Uncharacterized protein (SAUSA300_0668) in Staphylococcus aureus

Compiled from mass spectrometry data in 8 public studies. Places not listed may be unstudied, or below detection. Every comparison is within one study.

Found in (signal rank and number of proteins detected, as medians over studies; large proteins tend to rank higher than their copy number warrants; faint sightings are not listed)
cultured cells: rank 410 of 1400 (6 studies, 280 to 820)

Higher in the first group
6 h vs 3 h of growth — cells of Staphylococcus aureus USA300 LAC grown in TSB — 1.8× (n=4)
16 h vs 3 h of growth — cells of Staphylococcus aureus USA300 LAC grown in TSB — 1.7× (n=4)
growth on bovine serum vs growth on BHI — Staphylococcus aureus JE2 (MRSA) cultures grown on agar — 4.5× (n=5)
growth in milk vs growth on BHI — Staphylococcus aureus JE2 (MRSA) cultures grown on agar — 3.2× (n=5)

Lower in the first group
6 µM L15 (5 h) vs DMSO — Staphylococcus aureus USA300 Lac (JE2) cells — 4.7× (n=4)

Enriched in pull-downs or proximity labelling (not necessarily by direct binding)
PL10 probe enrichment vs DMSO — probe-labelled proteins enriched from live Staphylococcus aureus USA300 TnpdxS cells — 3.7× (n=3)